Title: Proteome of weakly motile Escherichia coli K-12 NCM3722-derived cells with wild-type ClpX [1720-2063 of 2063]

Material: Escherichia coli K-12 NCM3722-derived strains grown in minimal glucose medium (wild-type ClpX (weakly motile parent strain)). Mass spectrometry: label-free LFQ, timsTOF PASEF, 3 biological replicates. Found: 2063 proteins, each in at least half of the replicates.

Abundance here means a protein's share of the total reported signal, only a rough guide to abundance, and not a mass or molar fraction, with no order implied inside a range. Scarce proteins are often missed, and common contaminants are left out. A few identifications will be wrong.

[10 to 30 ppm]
Gene name	Protein id	Name
AA953_RS00350(tusB)	WP_000903373.1	sulfur transfer complex subunit TusB
AA953_RS00385(yheV)	WP_001007730.1	Uncharacterized protein YheV
AA953_RS00395(kefG)	WP_001297514.1	glutathione-regulated potassium-efflux system ancillary protein KefG
AA953_RS01215(hdeB)	WP_001298717.1	acid stress chaperone HdeB
AA953_RS01270(treF)	WP_000934216.1	trehalase
AA953_RS01405(dppB)	WP_000938855.1	peptide ABC transporter permease
AA953_RS02945(ubiJ)	WP_001295259.1	ubiquinone biosynthesis protein UbiJ
AA953_RS02975(rfaH)	WP_001192396.1	transcription antitermination protein RfaH
AA953_RS03210(dtd)	WP_000560983.1	D-aminoacyl-tRNA deacylase
AA953_RS03915(yjbB)	WP_000956830.1	hypothetical protein
AA953_RS03920(pepE)	WP_000421763.1	peptidase E
AA953_RS04030(ubiC)	WP_001326644.1	Chorismate pyruvate-lyase
AA953_RS04120(yjbQ)	WP_000270375.1	thiamin phosphate synthase
AA953_RS04410(basS)	WP_001300761.1	two-component sensor histidine kinase
AA953_RS04555(dcuA)	WP_000961959.1	C4-dicarboxylate ABC transporter
AA953_RS04885(priB)	WP_001315977.1	primosomal replication protein N
AA953_RS05745(yjjA)	WP_001297637.1	hypothetical protein
AA953_RS06220(kefC)	WP_000377098.1	glutathione-regulated potassium-efflux system protein KefC
AA953_RS06430(ftsW)	WP_001295532.1	cell division protein FtsW
AA953_RS06790(dgt)	WP_000057073.1	deoxyguanosinetriphosphate triphosphohydrolase
AA953_RS06940(yaeQ)	WP_001185290.1	PDDEXK superfamily protein
AA953_RS07035(yafD)	WP_001230983.1	UPF0294 protein yafD
AA953_RS07065(dnaQ)	WP_000126265.1	DNA polymerase III subunit epsilon
AA953_RS07120(yafK)	WP_001225679.1	transpeptidase
AA953_RS07375(intF)	WP_001218563.1	preprotein translocase
AA953_RS07705(lacI)	WP_014640691.1	lac repressor
AA953_RS07785(insC1)	WP_000567766.1	transposase
AA953_RS07925(yaiI)	WP_000158159.1	hypothetical protein
AA953_RS07995(brnQ)	WP_000149639.1	branched-chain amino acid ABC transporter substrate-binding protein
AA953_RS08120(panE)	WP_000705865.1	2-dehydropantoate 2-reductase
AA953_RS08245(mdlB)	WP_001256201.1	multidrug resistance-like ATP-binding protein MdlB
AA953_RS08415(ybaQ)	WP_000806442.1	transcriptional regulator
AA953_RS08425(glsA)	WP_000883034.1	glutaminase 1
AA953_RS08435(cueR)	WP_001026747.1	transcriptional regulator
AA953_RS08510(mnmH)	WP_001157938.1	selenophosphate-dependent tRNA 2-selenouridine synthase
AA953_RS08610(lpxH)	WP_000212247.1	UDP-2,3-diacylglucosamine hydrolase
AA953_RS08910(ybdF)	WP_000360951.1	DUF419 domain-containing protein
AA953_RS09230(nadD)	WP_000838889.1	nicotinate-nicotinamide nucleotide adenylyltransferase
AA953_RS09445(ybfE)	WP_001300829.1	LexA regulated protein
AA953_RS09525(ybfA)	WP_000424924.1	DUF2517 domain-containing protein
AA953_RS09595(ybgL)	WP_000687112.1	LamB/YcsF family protein
AA953_RS09600(nei)	WP_001113989.1	endonuclease VII
AA953_RS09725(ybgC)	WP_001098384.1	acyl-CoA thioester hydrolase YbgC
AA953_RS10305(moaA)	WP_001350494.1	cyclic pyranopterin monophosphate synthase
AA953_RS10380(cecR(ybiH))	WP_001296991.1	transcriptional regulator
AA953_RS10410(ybiJ)	WP_000849301.1	hypothetical protein
AA953_RS10420(ybiX)	WP_000990177.1	Fe(II)-dependent oxygenase
AA953_RS10650(grxA)	WP_001195240.1	glutaredoxin
AA953_RS10715(artM)	WP_000464491.1	arginine transporter permease subunit ArtM
AA953_RS10825(cspD)	WP_000410785.1	cold shock protein, partial
AA953_RS11810(rimJ)	WP_000468186.1	ribosomal-protein-alanine acetyltransferase
AA953_RS11825(murJ)	WP_001050683.1	lipid II flippase MurJ
AA953_RS11835(flgM)	WP_000020880.1	flagellar biosynthesis protein FlgM
AA953_RS12570(ychA)	WP_001257044.1	hypothetical protein
AA953_RS12685(rssA)	WP_001295622.1	patatin family protein
AA953_RS12755(yciU)	WP_000366959.1	dsDNA-mimic protein
AA953_RS12800(ompW)	WP_000737226.1	membrane protein
AA953_RS14190(lsrF)	WP_000774165.1	autoinducer-2 (AI-2) aldolase
AA953_RS14200(tam)	WP_001286597.1	trans-aconitate 2-methyltransferase
AA953_RS14445(relB)	WP_000534858.1	antitoxin RelB
AA953_RS14550(ynfC)	WP_000571984.1	lipoprotein
AA953_RS14775(rsxB)	WP_000991805.1	electron transport complex subunit RsxB
AA953_RS15070(ydiH)	WP_001296104.1	uncharacterized protein b1685
AA953_RS15085(ydiK)	WP_000248636.1	hypothetical protein
AA953_RS15635(yoaF)	WP_000691930.1	DUF333 domain-containing protein
AA953_RS15820(yebO)	WP_001006866.1	hypothetical protein
AA953_RS15830(yobH)	WP_001211011.1	uncharacterized protein b4536
AA953_RS15915(holE)	WP_000916763.1	DNA polymerase III subunit theta
AA953_RS15925(exoX)	WP_000944256.1	DNA polymerase III subunit epsilon
AA953_RS15995(mepM)	WP_001184045.1	murein DD-endopeptidase MepM
AA953_RS16160(motB)	WP_000795630.1	motility protein B
AA953_RS16225(ftnB)	WP_000179469.1	non-heme ferritin
AA953_RS16415(fliG)	WP_000067950.1	flagellar motor switch protein FliG
AA953_RS16665(ldtA)	WP_001350523.1	transpeptidase
AA953_RS16820(yefM)	WP_001259255.1	antitoxin YefM
AA953_RS17030(mdtA)	WP_000678989.1	multidrug transporter
AA953_RS17090(gatR)	WP_001295426.1	galactitol utilization operon repressor
AA953_RS17270(yehT)	WP_000598641.1	DNA-binding response regulator
AA953_RS17395(mglA)	WP_000255039.1	sugar ABC transporter ATP-binding protein
AA953_RS17965(arnA)	WP_000860273.1	bifunctional polymyxin resistance protein ArnA
AA953_RS18075(nuoN)	WP_000156701.1	NADH-quinone oxidoreductase subunit N
AA953_RS18105(nuoH)	WP_000118507.1	NADH:ubiquinone oxidoreductase
AA953_RS18855(murR)	WP_000966470.1	transcriptional regulator
AA953_RS18900(hemF)	WP_000801365.1	coproporphyrinogen III oxidase
AA953_RS19465(yphC)	WP_001393448.1	alcohol dehydrogenase
AA953_RS19535(tadA)	WP_001297409.1	Chain A, Crystal Structure Of Trna Adenosine Deaminase Tada From Escherichia Coli
AA953_RS19635(trmN)	WP_001295363.1	tRNA (adenine-N(6)-)-methyltransferase
AA953_RS20390(hypB)	WP_000337665.1	hydrogenase isoenzyme hypB
AA953_RS20500(ftsB)	WP_000517476.1	cell division protein FtsB
AA953_RS20670(mazF)	WP_000254738.1	mRNA interferase MazF
AA953_RS20695(gudD)	WP_000098255.1	glucarate dehydratase
AA953_RS20715(truC)	WP_000890001.1	tRNA pseudouridine synthase TruC
AA953_RS20760(fucO)	WP_000013588.1	lactaldehyde reductase
AA953_RS20855(argA)	WP_000237947.1	Amino-acid acetyltransferase
AA953_RS20990(kduI)	WP_000383237.1	5-keto-4-deoxyuronate isomerase
AA953_RS21250(xerD)	WP_000806638.1	tyrosine recombinase XerD
AA953_RS21530(yggT)	WP_001094831.1	membrane protein YggT
AA953_RS21660(glcG)	WP_000853256.1	hypothetical protein, partial
AA953_RS22315(yqjA)	WP_000422149.1	inner membrane protein YqjA
AA953_RS22445(garR)	WP_001303675.1	2-hydroxy-3-oxopropionate reductase
AA953_RS22620(yhbW)	WP_000130380.1	luciferase-like monooxygenase
AA953_RS22840(hpf)	WP_001176599.1	ribosome hibernation promoting factor
ahr	P27250	Aldehyde reductase Ahr
aldB	P37685	Aldehyde dehydrogenase B
allE	P75713	(S)-ureidoglycine aminohydrolase
alx	P42601	Putative membrane-bound redox modulator Alx
baeS	P30847	Signal transduction histidine-protein kinase BaeS
basR	P30843	Transcriptional regulatory protein BasR
bioC	P12999	Malonyl-[acyl-carrier protein] O-methyltransferase
bluR	P75989	HTH-type transcriptional repressor BluR
cheR	P07364	Chemotaxis protein methyltransferase
comR	P75952	HTH-type transcriptional repressor ComR
creB	P08368	Transcriptional regulatory protein CreB
crfC	P0DM85	Clamp-binding protein CrfC
cynR	P27111	HTH-type transcriptional regulator CynR
cysU	P16701	Sulfate transport system permease protein CysT
dgcI	P75801	Probable diguanylate cyclase DgcI
dgcJ	P76237	Probable diguanylate cyclase DgcJ
dgcM	P77302	Diguanylate cyclase DgcM
efeB	P31545	Deferrochelatase
epmB	P39280	L-lysine 2,3-aminomutase
fepC	P23878	Ferric enterobactin transport ATP-binding protein FepC
flgN	P43533	Flagella synthesis protein FlgN
fliI	P52612	Flagellum-specific ATP synthase
fliM	P06974	Flagellar motor switch protein FliM
flk	P15286	Flagellar regulator flk
folK	P26281	2-amino-4-hydroxy-6-hydroxymethyldihydropteridine pyrophosphokinase
ftsQ	P06136	Cell division protein FtsQ
fumB	P14407	Fumarate hydratase class I, anaerobic
glpQ	P09394	Glycerophosphodiester phosphodiesterase, periplasmic
greB	P30128	Transcription elongation factor GreB
hcxA	P45579	Hydroxycarboxylate dehydrogenase A
hprS	P76339	Sensor histidine kinase HprS
kdpD	P21865	Sensor protein KdpD
kdpE	P21866	KDP operon transcriptional regulatory protein KdpE
livF	P22731	High-affinity branched-chain amino acid transport ATP-binding protein LivF
lpxK	P27300	Tetraacyldisaccharide 4'-kinase
mlc	P50456	DNA-binding transcriptional repressor Mlc
mmuM	Q47690	Homocysteine S-methyltransferase
mngR	P13669	Mannosyl-D-glycerate transport/metabolism system repressor MngR
moeB	P12282	Molybdopterin-synthase adenylyltransferase
motA	P09348	Motility protein A
mqsA	Q46864	Antitoxin MqsA
pabC	P28305	Aminodeoxychorismate lyase
panF	P16256	Sodium/pantothenate symporter
pdeI	P75800	Probable cyclic di-GMP phosphodiesterase PdeI
phoA	P00634	Alkaline phosphatase
potG	P31134	Putrescine transport ATP-binding protein PotG
priA	P17888	Replication restart protein PriA
pspF	P37344	Psp operon transcriptional activator
qseG	P0AD45	Quorum-sensing regulator protein G
racR	P76062	DNA-binding transcriptional repressor RacR
repA2	P13959	Replication regulatory protein RepA2
rimL	P13857	Ribosomal-protein-serine acetyltransferase
rlmD	P55135	23S rRNA (uracil(1939)-C(5))-methyltransferase RlmD
rspB	P38105	Starvation-sensing protein RspB
spy	P77754	Periplasmic chaperone Spy
srlR	P15082	Glucitol operon repressor
sufA	P77667	Iron-sulfur cluster assembly protein SufA
tapT	Q47319	tRNA-uridine aminocarboxypropyltransferase
thiS	O32583	Sulfur carrier protein ThiS
tmcA	P76562	tRNA(Met) cytidine acetyltransferase TmcA
tnpR	P03012	Transposon gamma-delta resolvase
tolA	P19934	Tol-Pal system protein TolA
ugpC	P10907	sn-glycerol-3-phosphate import ATP-binding protein UgpC
ugpQ	P10908	Glycerophosphodiester phosphodiesterase, cytoplasmic
waaP	P25741	Lipopolysaccharide core heptose(I) kinase WaaP
waaZ	P27241	Probable 3-deoxy-manno-octulosonic acid transferase
wecD	P27832	dTDP-fucosamine acetyltransferase
WP_000589326.1	WP_000589326.1	Flagellar P-ring protein
xylB	P09099	Xylulose kinase
yahO	P75694	Uncharacterized protein YahO
ycaK	P43340	Uncharacterized NAD(P)H oxidoreductase YcaK
yciE	P21363	Protein YciE
yciH	P08245	Uncharacterized protein YciH
ycjG	P51981	L-Ala-D/L-Glu epimerase
ydhS	P77148	Uncharacterized protein YdhS
yebE	P33218	Inner membrane protein YebE
yedE	P31064	Probable transporter YedE
yedJ	P46144	Uncharacterized protein YedJ
yegH	P76389	UPF0053 protein YegH
yeiQ	P33029	Uncharacterized oxidoreductase YeiQ
yejA	P33913	Uncharacterized protein YejA
yejF	P33916	Uncharacterized ABC transporter ATP-binding protein YejF
yfaZ	P76471	Outer membrane protein YfaZ
yfcF	P77544	Glutathione S-transferase YfcF
yfcH	P77775	Epimerase family protein YfcH
ygaP	P55734	Thiosulfate sulfurtransferase YgaP
ygfF	P52037	Uncharacterized oxidoreductase YgfF
ygjP	P42597	UTP pyrophosphatase
yheT	P45524	Putative esterase YheT
yigZ	P27862	IMPACT family member YigZ
yjcE	P32703	Uncharacterized Na(+)/H(+) exchanger YjcE
yjfP	P39298	Esterase YjfP
yjgL	P39336	Uncharacterized protein YjgL
yjjU	P39407	Uncharacterized protein YjjU
yniA	P77739	Probable ketoamine kinase YniA
yqcC	Q46919	Uncharacterized protein YqcC
yqeF	Q46939	Probable acetyl-CoA acetyltransferase
yraR	P45469	Putative NAD(P)-binding protein YraR
yrdB	P45795	Uncharacterized protein YrdB
yrdD	P45771	Uncharacterized protein YrdD
ytfJ	P39187	Uncharacterized protein YtfJ
zraR	P14375	Transcriptional regulatory protein ZraR

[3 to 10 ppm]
Gene name	Protein id	Name
AA953_RS00435(yhfK)	WP_001295162.1	inner membrane protein
AA953_RS00665(envZ)	WP_001253696.1	two-component sensor histidine kinase
AA953_RS00685(feoA)	WP_001200455.1	ferrous iron transporter A
AA953_RS01250(gadW)	WP_000149999.1	transcriptional regulator
AA953_RS01555(xylR)	WP_000494484.1	XylR family transcriptional regulator
AA953_RS02200(yidQ)	WP_000620888.1	DUF1375 domain-containing protein
AA953_RS02330(yieE)	WP_001296581.1	4-phosphopantetheinyl transferase
AA953_RS02900(pldB)	WP_000487654.1	lysophospholipase L2
AA953_RS02965(tatC)	WP_000109943.1	preprotein translocase subunit TatC, partial
AA953_RS03115(glnL)	WP_000190577.1	PAS domain-containing sensor histidine kinase
AA953_RS03365(fieF)	WP_001076742.1	ferrous iron transporter
AA953_RS04230(yjcO)	WP_000719886.1	Sel1 family TPR-like repeat protein
AA953_RS04620(blc)	WP_001238378.1	outer membrane lipoprotein blc
AA953_RS06300(araC)	WP_001300811.1	arabinose operon regulatory protein
AA953_RS07045(mltD)	WP_000644685.1	lytic transglycosylase
AA953_RS08235(decR(ybaO))	WP_000884589.1	transcriptional regulator
AA953_RS09015(entH)	WP_000637953.1	proofreading thioesterase EntH
AA953_RS09300(gltK)	WP_000272824.1	glutamate ABC transporter permease
AA953_RS09875(modC)	WP_000891692.1	molybdenum import ATP-binding protein ModC
AA953_RS10665(rimK)	WP_000684321.1	ribosomal protein S6--L-glutamate ligase
AA953_RS11870(flgG)	WP_000625837.1	flagellar basal body rod protein FlgG
AA953_RS12105(potB)	WP_000799401.1	spermidine/putrescine ABC transporter permease
AA953_RS12420(dsbB)	WP_000943459.1	disulfide bond formation protein B
AA953_RS12450(cvrA)	WP_000340194.1	K+/H+ antiporter NhaP2
AA953_RS12740(oppC)	WP_000979661.1	peptide ABC transporter permease
AA953_RS12795(yciC)	WP_000028545.1	hypothetical protein
AA953_RS13495(ynbE)	WP_000698145.1	lipoprotein
AA953_RS13820(patD)	WP_001163872.1	gamma-aminobutyraldehyde dehydrogenase
AA953_RS14165(lsrR)	WP_000154342.1	LsrR family transcriptional regulator
AA953_RS14590(ynfK)	WP_000919231.1	dethiobiotin synthase
AA953_RS14660(folM)	WP_000520804.1	dihydromonapterin reductase
AA953_RS14870(sodC)	WP_001296937.1	superoxide dismutase
AA953_RS15040(sufE)	WP_001196530.1	cysteine desulfuration protein SufE
AA953_RS15335(chbA)	WP_000968919.1	N,N-diacetylchitobiose-specific phosphotransferase enzyme IIA component
AA953_RS15390(astD)	WP_000177206.1	N-succinylglutamate 5-semialdehyde dehydrogenase
AA953_RS15395(astA)	WP_000989419.1	arginine N-succinyltransferase
AA953_RS15745(nudL)	WP_000456715.1	coenzyme A pyrophosphatase
AA953_RS15760(yoaE)	WP_000394983.1	membrane protein
AA953_RS16175(flhD)	WP_001295647.1	flagellar transcriptional activator FlhD
AA953_RS16495(yedQ)	WP_001369861.1	diguanylate cyclase
AA953_RS17035(mdtB)	WP_001197875.1	multidrug efflux system, subunit B protein
AA953_RS17085(yegS)	WP_000807348.1	phosphatidylglycerol kinase metal-dependent
AA953_RS17165(rcnR)	WP_000019944.1	transcriptional regulator
AA953_RS17635(ccmH)	WP_001211575.1	heme lyase subunit CcmH
AA953_RS18010(menH)	WP_000600499.1	2-succinyl-6-hydroxy-2,4-cyclohexadiene-1-carboxylate synthase
AA953_RS18030(elaA)	WP_000574091.1	protein ElaA
AA953_RS19570(acpS)	WP_000986023.1	holo-ACP synthase
AA953_RS19615(rseA)	WP_001168459.1	anti-sigma factor
AA953_RS20105(ygaC)	WP_000281320.1	uncharacterized protein b2671
AA953_RS20240(recX)	WP_000140508.1	regulatory protein RecX
AA953_RS20790(fucR)	WP_000642344.1	l-fucose operon activator
AA953_RS20915(rppH)	WP_000564489.1	RNA pyrophosphohydrolase
AA953_RS21100(ygeR)	WP_001301085.1	UUG start
AA953_RS21190(guaD)	WP_001336279.1	guanine deaminase
AA953_RS21335(fau)	WP_000192748.1	5-formyltetrahydrofolate cyclo-ligase
AA953_RS21630(yghG)	WP_001324279.1	secretin (GspDbeta) OM localization lipoprotein pilotin
AA953_RS21980(yqiB)	WP_000833393.1	dehydrogenase
AA953_RS23610(psiA)	WP_000116348.1	protein PsiA
aaaT	P46854	L-amino acid N-acetyltransferase AaaT
adhP	P39451	Alcohol dehydrogenase, propanol-preferring
alsB	P39265	D-allose-binding periplasmic protein
atoC	Q06065	Regulatory protein AtoC
bcsZ	P37651	Endoglucanase
cbl	Q47083	HTH-type transcriptional regulator cbl
cmoM	P36566	tRNA 5-carboxymethoxyuridine methyltransferase
dhaR	P76016	PTS-dependent dihydroxyacetone kinase operon regulatory protein
dsdC	P46068	HTH-type transcriptional regulator DsdC
endA	P25736	Endonuclease-1
fhuD	P07822	Iron(3+)-hydroxamate-binding protein FhuD
fic	P20605	Probable protein adenylyltransferase Fic
flgE	P75937	Flagellar hook protein FlgE
flgK	P33235	Flagellar hook-associated protein 1
fliD	P24216	Flagellar hook-associated protein 2
glxK	P77364	Glycerate 3-kinase
hipB	P23873	Antitoxin HipB
hprR	P76340	Transcriptional regulatory protein HprR
hypD	P24192	Hydrogenase maturation factor HypD
iap	P10423	Alkaline phosphatase isozyme conversion protein
ilvY	P05827	HTH-type transcriptional regulator IlvY
intZ	P76542	Prophage integrase IntZ
lacZ	P00722	Beta-galactosidase
ldcC	P52095	Constitutive lysine decarboxylase
lysP	P25737	Lysine-specific permease LysP
macB	P75831	Macrolide export ATP-binding/permease protein MacB
mdlA	P77265	Multidrug resistance-like ATP-binding protein MdlA
menE	P37353	2-succinylbenzoate--CoA ligase
mltG	P28306	Endolytic murein transglycosylase
msrP	C4ZQP1	Protein-methionine-sulfoxide reductase catalytic subunit MsrP
otsB	P31678	Trehalose-6-phosphate phosphatase
paaY	P77181	Phenylacetic acid degradation protein PaaY
pdeH	P37646	Cyclic di-GMP phosphodiesterase PdeH
phoR	P08400	Phosphate regulon sensor protein PhoR
ptrB	P24555	Protease 2
qseB	P52076	Transcriptional regulatory protein QseB
radD	P33919	Putative DNA repair helicase RadD
rclA	P77212	Probable pyridine nucleotide-disulfide oxidoreductase RclA
rclB	P75687	Uncharacterized protein RclB
recN	P05824	DNA repair protein RecN
sdiA	P07026	Regulatory protein SdiA
srlB	P05706	PTS system glucitol/sorbitol-specific EIIA component
tag	P05100	DNA-3-methyladenine glycosylase 1
tatD	P27859	3'-5' ssDNA/RNA exonuclease TatD
treC	P28904	Trehalose-6-phosphate hydrolase
uhpB	P09835	Signal transduction histidine-protein kinase/phosphatase UhpB
yaiW	P77562	Uncharacterized protein YaiW
ybgA	P24252	Uncharacterized protein YbgA
ybjT	P75822	Putative NAD(P)-binding protein YbjT
ycfL	P75946	Uncharacterized protein YcfL
ycgR	P76010	Flagellar brake protein YcgR
ydgD	P76176	Uncharacterized serine protease YdgD
ydjY	P76220	Uncharacterized protein YdjY
yedI	P46125	Inner membrane protein YedI
yehX	P33360	Glycine betaine uptake system ATP-binding protein YehX
yfhL	P52102	Ferredoxin YfhL
ygbI	P52598	Uncharacterized HTH-type transcriptional regulator YgbI
ygiS	Q46863	Probable deoxycholate-binding periplasmic protein YgiS
yibA	P0ADK6	Protein YibA
yidB	P09996	Uncharacterized protein YidB
yieH	P31467	6-phosphogluconate phosphatase
yihM	P32134	Uncharacterized protein YihM
yjaH	P32681	Uncharacterized protein YjaH
yjeJ	P39279	Uncharacterized protein YjeJ
yjjV	P39408	Uncharacterized metal-dependent hydrolase YjjV
yneG	P76148	Uncharacterized protein YneG
ynjA	P76222	Uncharacterized protein YnjA
yohF	P33368	Uncharacterized oxidoreductase YohF
zapC	P75862	Cell division protein ZapC
zinT	P76344	Metal-binding protein ZinT

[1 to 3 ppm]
Gene	Protein id	Protein name
AA953_RS03135(yihL)	WP_000829798.1	transcriptional regulator
AA953_RS14885(nemR)	WP_001032936.1	transcriptional regulator
ascB	P24240	6-phospho-beta-glucosidase AscB
flgL	P29744	Flagellar hook-associated protein 3
fliF	P25798	Flagellar M-ring protein
garD	P39829	Galactarate dehydratase (L-threo-forming)
rpiB	P37351	Ribose-5-phosphate isomerase B
tdcE	P42632	PFL-like enzyme TdcE
ycaL	P43674	Metalloprotease YcaL
ydjJ	P77280	Uncharacterized zinc-type alcohol dehydrogenase-like protein YdjJ
yegP	P76402	UPF0339 protein YegP
ygaZ	P76630	Inner membrane protein YgaZ